LOC100805255, T-complex protein 1 subunit alpha in Glycine max

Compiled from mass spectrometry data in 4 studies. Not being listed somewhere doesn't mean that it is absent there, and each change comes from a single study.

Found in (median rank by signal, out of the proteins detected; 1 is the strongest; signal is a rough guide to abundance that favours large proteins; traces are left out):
- seed  rank 300 of 3500 (1 study)
- alternative protein food  rank 420 of 4300 (1 study)
- miso (microbial community with Glycine max)  rank 300 of 1200 (1 study)
- tofu  rank 460 of 1300 (1 study)
- tempeh (microbial community with Glycine max)  rank 680 of 1100 (1 study)

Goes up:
- flooding (2 days) vs non-flooded, in wild type — roots including hypocotyl of 4-day-old soybean seedlings, cultivar Enrei — 15x (n=3)